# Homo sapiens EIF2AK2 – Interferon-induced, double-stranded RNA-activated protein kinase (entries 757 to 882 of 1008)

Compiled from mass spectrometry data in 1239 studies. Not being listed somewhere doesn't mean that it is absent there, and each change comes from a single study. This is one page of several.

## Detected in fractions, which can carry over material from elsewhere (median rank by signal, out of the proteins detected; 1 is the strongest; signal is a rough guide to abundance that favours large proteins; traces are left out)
  pancreatic cancer cell lines, cell surface [rank 940 of 3600 (1 study)]
  U2OS cells, chromatin [rank 970 of 3600 (2 studies, 790 to 1200)]
  HEK293 cells, chromatin [rank 1100 of 4500 (1 study)]
  fibroblasts, nucleus (Homo sapiens with Murine respirovirus) [rank 1300 of 6600 (1 study)]
  KBM-7 cells, chromatin [rank 970 of 3200 (1 study)]
  HEK293F cells, microsomes [rank 1000 of 3500 (1 study)]
  PC-3 cells, membranes [rank 1200 of 4600 (1 study)]
  U2OS cells, mitochondrial membranes [rank 1100 of 3600 (1 study)]
  fibroblasts, nucleus [rank 1500 of 6600 (1 study)]
  MDA-MB-231 cells, cytosol [rank 1200 of 4200 (1 study)]
  glioblastoma cells, mitochondria-associated membranes [rank 1700 of 7500 (1 study)]
  spinal cord, synaptoneurosomes [rank 1500 of 5500 (1 study)]
  engineered vascular tissue, soluble extract [rank 1800 of 8100 (1 study)]
  fibroblasts, cytosol (Homo sapiens with Murine respirovirus) [rank 1600 of 5900 (1 study)]
  fibroblasts, cytosol [rank 1700 of 6100 (1 study)]
  LAPC-4 cells, extracellular vesicles [rank 1700 of 5600 (1 study)]

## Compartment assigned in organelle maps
  nucleus [U2OS cells, NCI-H1975 cells, MRC-5 cells, fibroblasts, THP-1 cells]

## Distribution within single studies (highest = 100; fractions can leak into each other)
  pleura cancer cell lines 100, thyroid cancer cells 66, urinary tract cancer cells 64, upper aerodigestive tract cancer cell lines 58, down to liver cancer cell lines 35
  HBMEC/ciB cells crude membranes 100, HBMEC/ciB cells plasma membrane 66, hCMEC/D3 cells crude membranes 53, hCMEC/D3 cells plasma membrane 30
  HCC1187 cells 100, LCC2 cells 93, HCC1937 cells 92, HCC1954 cells 82, down to SK-BR-3 cells 53
  RKO cells 100, HT-29 cells 70, induced pluripotent stem cells 54
  RS4;11 cells 100, SD-1 cells 89, SET-2 cells 86, KG-1 cells 78, down to OCI-AML2 cells 16
  SK-MEL-3 cells 100, RPMI-7951 cells 63, G-361 cells 55, A375 cells 47, down to SK-MEL-1 cells 28
  COG-LL-356h cells 100, CCRF-SB cells 91, NALL-1 cells 57, DND-41 cells 56, down to A3 cells 26
  SU.86.86 cells 100, COR-L24 cells 85, TT cells 62, KYSE-270 cells 45
  SK-BR-3 cells membranes 100, PNT2 cells membranes 64, Caco-2 cells membranes 29
  HUVEC 100, iPSC-derived endothelial cells 38, induced pluripotent stem cells 32
  fractions of trophectoderm stem cells: whole 100, nanovesicles 85, extracellular vesicles 49
  CAL-33 cells 100, SK-N-AS cells 68, HEK293T cells 44, Jurkat cells 34
  SNU-182 cells 100, HuH-6 cells 80, PLC/PRF/5 cells 77, HLF cells 69, down to Hep3B cells 19
  A431 cells 100, BLM cells 88, NCI-H2030 cells 83, LPS141 cells 79, down to K562 cells 27
  SW1990 cells 100, Panc 10.05 cells 60, HPAC cells 31, MIA PaCa-2 cells 28, down to AsPC-1 cells 25
  SNU-182 cells 100, Huh-6 cells 81, PLC/PRF/5 cells 77, HLF cells 69, down to Hep3B cells 19
  fractions of neural stem cells: nucleus 100, cytosol 35, whole 31
  fractions of MDA-MB-231 cells: small extracellular vesicles 100, blebbisomes 89, motile vesicles 55, large extracellular vesicles 45

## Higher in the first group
  human A549 lung carcinoma cells (lysate) | actinomycin D + nutlin-3a vs untreated | 1.8x (n=3)
  human A549 cells expressing doxycycline-induced V5-tagged proteins | IFNα (500 U/ml, 16 h) vs no IFNα, in V5-EGFP expressing cells | 2.5x (n=3)
  human A549 cells with doxycycline-induced expression of a V5-tagged protein | interferon alpha (500 U/mL, 16 h) vs untreated, in eGFP-expressing cells | 2.6x (n=3)
  human A549 lung epithelial cells carrying an ISG15-promoter Renilla reporter (AIR cells) | wild-type IFN-beta 1x vs mock | 1.7x (n=3)
  human A549 lung epithelial cells carrying an ISG15-promoter Renilla reporter (AIR cells) | wild-type IFN-beta 10x vs mock | 2.5x (n=3)
  human A549 lung epithelial cells carrying an ISG15-promoter Renilla reporter (AIR cells) | IFN-beta deltaS13 1x vs mock | 2.4x (n=3)
  human A549 lung epithelial cells carrying an ISG15-promoter Renilla reporter (AIR cells) | IFN-beta deltaS13 10x vs mock | 2.5x (n=3)
  human stem cell-derived lung alveolar type II epithelial cells | nsp15 H235A EndoU mutant vs wild-type SARS-CoV-2 (72 h) | 2.7x (n=3)
  human stem cell-derived lung alveolar type II epithelial cells | nsp15 K290A EndoU mutant vs wild-type SARS-CoV-2 (72 h) | 2.7x (n=3)
  primary B cells isolated from human peripheral blood and cultured | EBV infection (2 days) vs uninfected | 2.3x (n=3)
  primary B cells isolated from human peripheral blood and cultured | EBV infection (4 days) vs uninfected | 3.9x (n=3)
  primary B cells isolated from human peripheral blood and cultured | EBV infection (7 days) vs uninfected | 3.9x (n=3)
  primary B cells isolated from human peripheral blood and cultured | EBV infection (14 days) vs uninfected | 3.6x (n=3)
  primary B cells isolated from human peripheral blood and cultured | EBV infection (28 days) vs uninfected | 3.6x (n=3)
  high-abundance-protein-depleted serum from adult humans | COVID-19 patients vs healthy controls | 1.5x (n=7)
  cultured human brain endothelial cells | interferon gamma vs untreated | 1.6x (n=3)
  surgically resected breast tissue from patients with triple-negative breast cancer | triple-negative breast tumor vs matched adjacent non-tumor tissue | 2.5x (n=9)
  human BT-12 atypical teratoid/rhabdoid tumor cells | KIF3A knockdown vs control siRNA | 1.8x (n=4)
  human BxPC-3 pancreatic ductal adenocarcinoma cells | RS-35d (20 µM, 24 h) vs DMSO vehicle | 2.2x (n=3)
  human Caco-2 cells | TNFa-mix vs untreated | 1.5x (n=6)
  human Calu-3 cells | SARS-CoV-2 infection (24 h) vs mock | 1.5x (n=3)
  human Calu-3 lung adenocarcinoma cells | ancestral SARS-CoV-2 (3 days) vs UV-inactivated ancestral virus | 1.8x (n=3)
  human Calu-3 lung adenocarcinoma cells | ancestral SARS-CoV-2 (3 days) vs not infected | 1.9x (n=3)
  human Calu-3 lung adenocarcinoma cells | alpha variant SARS-CoV-2 (3 days) vs not infected | 1.9x (n=3)
  human Calu-3 lung adenocarcinoma cells | ancestral SARS-CoV-2 (7 days) vs UV-inactivated ancestral virus | 1.9x (n=3); this study has 2 more such comparisons
  engineered cardiac microtissues from human embryonic stem cell-derived cardiomyocytes and fibroblasts | hESC-macrophage engraftment vs no macrophages, day 3 | 1.5x (n=7)
  primary human CD4 T cells | 100 U interferon-beta vs vehicle at time point 6 | 1.5x (n=4)
  primary human CD4 T cells | 100 U interferon-beta vs vehicle at time point 7 | 3.3x (n=4)
  primary human CD4 T cells | 1000 U interferon-beta vs vehicle at time point 7 | 3.5x (n=4)
  human CD4+ T cells isolated from blood and cultured in vitro | iTreg vs Th0 polarization, both at 5 days | 1.3x (n=3)
  colon tissue from colorectal cancer patients | colorectal cancer tumor vs adjacent normal tissue | 1.5x (n=45)
  colorectal adenocarcinoma tissue of colorectal cancer patients vs colonic mucosa of colorectal cancer patients | colorectal adenocarcinoma vs matched benign colonic mucosa | 1.6x (n=15)
  human cultured cells | influenza A virus infection vs mock | 1.7x (n=3)
  pan-cytokeratin-positive keratinocytes laser-microdissected from FFPE skin biopsies of people | DRESS vs healthy skin | 2.1x (n=5)
  pan-cytokeratin-positive keratinocytes laser-microdissected from FFPE skin biopsies of people | toxic epidermal necrolysis vs healthy skin | 3.1x (n=5)
  human gingival fibroblasts cultured in vitro | HSV-1 infection 36 h vs 0 h | 1.5x (n=3)
  human gingival fibroblasts cultured in vitro | HSV-1 infection 48 h vs 0 h | 1.6x (n=3)
  human HaCaT keratinocyte cell pellets | IL-1β vs vehicle control | 1.6x (n=5)
  human HAP1 cells | IFNα2a vs untreated, in USP18 knockout | 3x (n=3)
  crude chromatin fraction of human HEK293 cells | heat shock vs control | 1.6x (n=3)
  human HFF-1 foreskin fibroblasts | HCMV infection (48 h) vs mock, in wild-type cells | 2.3x (n=4)
  human HFF-1 foreskin fibroblasts | HCMV infection (72 h) vs mock, in wild-type cells | 2x (n=4)
  human HFF-1 foreskin fibroblasts | HCMV infection (48 h) vs mock, in ZAP knockout cells | 2.6x (n=4)
  human HFF-1 foreskin fibroblasts | HCMV infection (72 h) vs mock, in ZAP knockout cells | 2.2x (n=4)
  human imBMEP-A immortalized bone marrow erythroid progenitor cells | day 7 vs day 0 of differentiation | 3.3x (n=8)
  small extracellular vesicles from the supernatant of human iPSC-derived astrocytes | JC polyomavirus infection (day 14) vs mock infection | 1.7x (n=4)
  small extracellular vesicles from the supernatant of human iPSC-derived astrocytes | JC polyomavirus infection (day 21) vs mock infection | 1.8x (n=4)
  small extracellular vesicles from the supernatant of human iPSC-derived astrocytes | JC polyomavirus infection (day 28) vs mock infection | 2.1x (n=4)
  human induced pluripotent stem cells differentiated into keratinocytes in culture | passage 0 vs day 17 of differentiation | 2x (n=5)
  macrophages differentiated from human induced pluripotent stem cells | IFNγ plus LPS (48 h) vs untreated | 1.7x (n=3)
  macrophages differentiated from human induced pluripotent stem cells | IFNγ plus LPS vs IL-4 (48 h) | 1.8x (n=3)
  human JeKo-1 mantle cell lymphoma cells with CRISPR activation | CTL019 CAR-T cells (3 days) vs no CAR-T cells, non-targeting control | 1.9x (n=3)
  monocyte-derived myeloid cells from healthy human blood donors vs monocytes from healthy human blood donors | M1 macrophages vs monocytes | 2.4x (n=3)
  human MCF7 breast cancer cells | CDS2 knockout vs control sgRNA | 1.7x (n=4)
  in vitro polarized macrophages derived from blood monocytes of healthy donors | M1 polarization (LPS + IFN-gamma) vs M2 polarization (IL-4 + IL-13) | 3.2x (n=3)
  primary human nasal epithelial cells differentiated at air-liquid interface | SARS-CoV-2 infection (72 h) vs mock infection | 1.8x (n=6)
  human NCI-H1944 lung adenocarcinoma cells | IFN-γ (48 h) vs no IFN-γ, both with PTP4A1 siRNA | 1.3x (n=3)
  human NCI-H510 small cell lung cancer cells with doxycycline-inducible ONECUT2 | ONECUT2 induction with doxycycline vs uninduced | 2x (n=4)
  human OCI-Ly8 diffuse large B cell lymphoma cells | DOT1L inhibitor plus EZH2 inhibitor vs DMSO | 1.6x (n=4)
  formalin-fixed paraffin-embedded pancreas tissue from people | acinar cell carcinoma vs normal | 2.3x (n=9)
  formalin-fixed paraffin-embedded pancreas tissue from people | pancreatoblastoma vs normal | 2.2x (n=9)
  formalin-fixed paraffin-embedded pancreas tissue from people | pancreatic ductal adenocarcinoma vs normal | 2.5x (n=9)
  human PaTu-8902 pancreatic cancer cells | 500 nM brequinar (7 days) vs DMSO | 1.3x (n=3)
  human PC-3 prostate cancer cells | long-term zinc treatment vs untreated | 1.7x (n=3)
  human SK-N-SH neuroblastoma cells | Japanese encephalitis virus infection vs mock | 2x (n=3)
  human SNU-C5 colorectal cancer cells | IFNγ priming vs no priming, both infected with EPEC-1 for 2 h | 1.3x (n=2)
  sonicate fluid from arthroplasty components removed at revision surgery from people | periprosthetic joint infection vs non-infectious arthroplasty failure | 1.9x (n=24)
  in vitro stimulated primary human T cells | chronic vs acute stimulation at day 8 | 2.1x (n=3)
  human THP-1 monocytic cells | LPS (100 ng/ml, 24 h) vs untreated | 4.3x (n=3)
  human THP-1 cells | Semliki Forest virus infection vs mock | 1.9x (n=4)
  human THP-1 monocytic cells | interferon alpha (10 ng/mL, 16 h) vs untreated | 2.2x (n=3)
  PMA-differentiated human THP-1 cells expressing dCas9-KRAB (CRISPRi) | LPS (100 ng/ml, 8 h) vs unstimulated | 1.6x (n=6)
  human THP-1 monocytic cells | 40 nM bis-HTE-dd-cGAMP for 18 h vs untreated | 2.1x (n=4)
  PMA-differentiated human THP-1 macrophages | LPS + IFNγ (48 h) vs PBS control | 3.1x (n=4)
  PMA-differentiated human THP-1 macrophages | M1-like polarization (IFN-gamma + LPS) vs M0 macrophages | 1.6x (n=3)
  human TOV-112D ovarian cancer cells treated with transfection reagent | tRNALeu(TAA) transfection vs no tRNA, both with 100 nM camptothecin | 2.3x (n=3)
  human naive pluripotent stem cells differentiated in 2D culture toward trophectoderm | 2% DMSO vs N2B27 medium without DMSO | 2x
  trophoblast organoids derived from human trophoblast stem cells | BAP1 overexpression vs control | 1.9x (n=3)
  chromatin fraction of human U2OS cells | H2O2 (60 min) vs untreated | 1.8x (n=4)

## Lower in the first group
  human 22Rv1 prostate cancer cells vs human RWPE-1 benign prostate epithelial cells | 22Rv1 prostate cancer cells vs benign RWPE-1 cells, both in MEM | 1.6x (n=3)
  human A1847 ovarian cancer cells | dBET6-resistant vs parental | 2x (n=4)
  human A1847 ovarian cancer cells | thalidomide-degrader-resistant vs parental | 1.6x (n=4)
  chromatin fraction of human BLaER1 cells | 24 h after induction vs uninduced, both DMSO vehicle | 1.7x (n=3)
  purified blood neutrophil granulocytes from humans | leukocyte adhesion deficiency vs healthy | 1.8x (n=3)
  human bone marrow-derived mesenchymal stromal cells expanded in culture | adipogenic differentiation (14 days) vs undifferentiated | 1.7x (n=5)
  human cerebral organoids derived from stem cells | day 43 vs day 0 of differentiation | 1.4x (n=4)
  human cerebral organoids derived from stem cells | day 70 vs day 0 of differentiation | 1.3x (n=4)
  human cerebral organoids derived from stem cells | day 120 vs day 0 of differentiation | 1.3x (n=4)
  10-week cortical organoids differentiated from human induced pluripotent stem cells vs human induced pluripotent stem cells (UCLiOO017-A-1 line) | cortical organoids (IDMA medium) vs undifferentiated iPSCs | 1.7x (n=3)
  10-week cortical organoids differentiated from human induced pluripotent stem cells vs human induced pluripotent stem cells (UCLiOO017-A-1 line) | cortical organoids (BrainPhys medium) vs undifferentiated iPSCs | 2.2x (n=3)
  embryoid bodies differentiated from human hi12 iPSCs vs human hi12 induced pluripotent stem cells | embryoid bodies vs iPSCs | 1.5x (n=3)